== Plasmodium falciparum PF3D7_1328500 Alpha/beta-hydrolase, putative [A0A5K1K859] ==

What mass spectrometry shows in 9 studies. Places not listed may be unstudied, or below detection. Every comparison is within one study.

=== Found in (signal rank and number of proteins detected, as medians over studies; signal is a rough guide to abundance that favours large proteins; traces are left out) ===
* asexual blood stage (Plasmodium falciparum with Homo sapiens) | #1600 of 5900 (1 study)
* cultured cells | #1300 of 3800 (2 studies, 1100 to 1500)
* gametocytes | #1400 of 3300 (2 studies, 1300 to 1600)
* stage V gametocytes | #1200 of 2300 (1 study)
* cultured cells (Plasmodium falciparum with Homo sapiens) | #1700 of 2500 (1 study)

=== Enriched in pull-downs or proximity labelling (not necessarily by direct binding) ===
* Sal alk probe pull-down vs DMSO vehicle, in streptavidin pull-downs of click-labelled lysates from Plasmodium falciparum W2 blood-stage parasites: quantified only in Sal alk probe (n=3, technical repeats)
* PhIL1-BirA-GFP with biotin vs wild-type 3D7 with biotin, in streptavidin pull-downs from Plasmodium falciparum PfPhIL1-BirA-GFP blood-stage parasites vs streptavidin pull-downs from Plasmodium falciparum 3D7 blood-stage parasites: 2.2x (n=2)
* PfFBXO1-TurboID with biotin vs without biotin, in streptavidin pull-downs from PfFBXO1-TurboID Plasmodium falciparum schizonts: quantified only in biotin (n=3)